**Oryza sativa OST48 Dolichyl-diphosphooligosaccharide--protein glycosyltransferase 48 kDa subunit**

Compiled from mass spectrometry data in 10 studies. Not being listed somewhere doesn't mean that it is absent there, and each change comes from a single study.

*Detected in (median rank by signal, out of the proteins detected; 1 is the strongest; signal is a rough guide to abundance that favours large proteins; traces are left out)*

leaf (Oryza sativa with Magnaporthe oryzae) — #290 of 2300 (1 study)
seed — #490 of 6000 (1 study)
shoot (Oryza sativa with Rhizoctonia solani) — #670 of 4300 (1 study)
shoot — #700 of 4300 (1 study)
leaf — #930 of 6800 (6 studies, 420 to 3400)
anther — #620 of 1700 (1 study)
cultured cells — #840 of 1900 (1 study)
seedling — #1500 of 4200 (1 study)

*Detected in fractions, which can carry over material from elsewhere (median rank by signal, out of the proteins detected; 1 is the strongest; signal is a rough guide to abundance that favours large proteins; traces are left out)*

shoot, extracellular vesicles (Oryza sativa with Rhizoctonia solani) — #470 of 3300 (1 study)
shoot, extracellular vesicles — #730 of 3900 (1 study)